Phenylalanine ammonia-lyase (B8A046) in Zea mays

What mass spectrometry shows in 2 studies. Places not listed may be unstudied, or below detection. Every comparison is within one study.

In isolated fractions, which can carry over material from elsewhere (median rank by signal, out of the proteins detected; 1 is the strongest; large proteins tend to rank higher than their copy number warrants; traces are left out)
- root apoplast, apoplastic fluid  #31 of 1200 (1 study)
- leaf, depleted of abundant proteins  #77 of 2100 (1 study)

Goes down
- drought (10 days) vs well-watered, in inbred B73, in RuBisCO-depleted leaf extracts of maize inbred B73: 6.3× (n=3)